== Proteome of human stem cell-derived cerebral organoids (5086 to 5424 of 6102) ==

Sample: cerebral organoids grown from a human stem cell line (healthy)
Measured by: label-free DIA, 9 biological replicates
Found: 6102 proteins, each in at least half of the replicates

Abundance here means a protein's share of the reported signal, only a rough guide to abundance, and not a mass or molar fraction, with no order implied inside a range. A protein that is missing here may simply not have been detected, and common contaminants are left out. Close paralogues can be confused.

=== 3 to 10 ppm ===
AATF
ABCD3
ABLIM3
ACADL
ACE
ACTR5
ADAMTS7
ADAT3
AFF4
AJUBA
AKAP5
ALOX5
AMBRA1
AOX1
APCDD1
APTX
ARHGAP24
ASAP1
ASF1A
ASTN2
ATAD3A
ATF7
ATG13
ATG5
ATP5PF
ATXN3
B2M
B3GAT3
BAG4
BBS1
BBS7
BCL2L1
BCL2L13
BCO1
BICRA
BPTF
BRAF
C2orf72
C3
CACTIN
CALCOCO2
CAPG
CARNMT1
CAVIN1
CBARP
CCDC117
CD200
CD248
CD36
CD58
CDH11
CDK4
CDR2
CELSR1
CEMIP
CEP97
CFAP410
CFAP418
CHD3
CHST3
CIAO2B
CISD1
CISD2
CIZ1
CKMT2
CLASRP
CLK3
CNOT1
CNOT6L
CNTN5
COA6
COG6
COMMD7
COX6C
CRIM1
CSNK1G1
CTIF
CUX2/CUX1
CWC22
CXCL14
CYGB
DAB1
DAW1
DCAKD
DDX41
DIRAS1
DNAJC21
DNER
DPP4
DRG1
ECHDC1
EDEM3
EDNRB
EED
EGFLAM
EIF1AD
ELF2
ELP6
ENPP3
ENPP6
ERLIN1
ESF1
EXOC2
FAM171A1
FAM83G
FAM98C
FAP
FAT3
FBLIM1
FBXO38
FBXO41
FCHSD1
FMC1
FNDC3A
FOCAD
FPGT
GAS1
GATAD1
GDAP1
GMEB1
GMFG
GNPAT
GORAB
GORASP1
GRK5
GRPEL2
GTF2E1
GTF2H2/GTF2H2C
GULP1
GXYLT1
HAPLN4
HAT1
HBS1L
HCLS1
HDAC5
HECA
HECTD4
HECW2
HEPH
HLA-C
HMCES
HOMER2
IFI30
IFT46
IGDCC4
IL17RA
IL1RN
ILDR2
IPO4
IREB2
IRF9
ITGB5
ITM2C
JMJD1C
KALRN
KAT14
KCTD15
KCTD16
KIAA0319L
KIAA1191
KIF1C
KLHL18
KMT2A
LDLR
LOXL1
LRWD1
LSG1
LSM5
LUM
MAGED1
MAK16
MAN2A1
MAP4K3
MAPKBP1
MARK2
MAST1
MBNL1
MED1
METTL5
MEX3D
MGAT2
MIA2
MIF4GD
MLIP
MMTAG2
MOB1B/MOB1A
MOCS3
MRPL16
MRPL35
MRPL48
MSH3
MTARC2
MTCH2
MTCL2
MTMR14
MYCBP
MYT1
NBEA
NBN
NDUFA13
NDUFAF3
NDUFB4
NFKB2
NIPSNAP3B
NME4
NMNAT3
NOL10
NR3C1
NSMCE3
NUB1
NUBP2
OLFML2A
PABIR2
PAK4
PALM3
PAPOLA
PASK
PAX3
PBX3
PCDHAC2
PCID2
PDGFRA
PDRG1
PECR
PHF8
PHKA2
PHKG2
PITPNC1
PLCD4
PLCL1
PLEKHA2
PLEKHG3
PLEKHM2
PLPPR4
PNO1
POGZ
POLR3A
POU3F2
PPP1R16A
PPP2R5C
PPP2R5D
PSMB9
PTP4A2
PTX3
PUSL1
PXK
RAB34
RABGAP1
RANGRF
RAP2B
RASA3
RASSF2
REXO4
RFTN2
RGL2
RGMA
RGS3
RHOT1
RIF1
RMC1
RPS6KA3
RRAGA
RWDD1
RXRB
SALL3
SAP30
SDE2
SDHAF2
SESN2
SF3B6
SGF29
SHC1
SIRT3
SLC4A4
SLC6A1
SMAD2
SMPD3
SNAP23
SP100
SP4
SPATA33
SPG21
SPOCK3
SPPL2A
SPTB
SRPRA
SRSF8
SSH3
STAG2
STBD1
STC1
STIM1
STK4/STK3
STMN3
STOX2
SYF2
TAPBP
TBC1D5
TENT4A
THAP11
TIMM8A
TJP3
TMEM192
TMEM205
TMEM231
TMEM245
TNRC6C
TOE1
TRIP4
TRMT5
TTC33
TTL
UBA7
UBE2G1
UBL7
UBN1
UBP1
UBXN2B
UNC5C
VGLL4
VPS39
WDR24
WDR73
WIPI1
WNT1
WNT4
XPA
XYLB
YJU2
ZBTB8OS
ZDHHC5
ZFYVE1
ZKSCAN8
ZMAT3
ZNF462
ZNF646
ZNF691
ZNF8
ZNRF2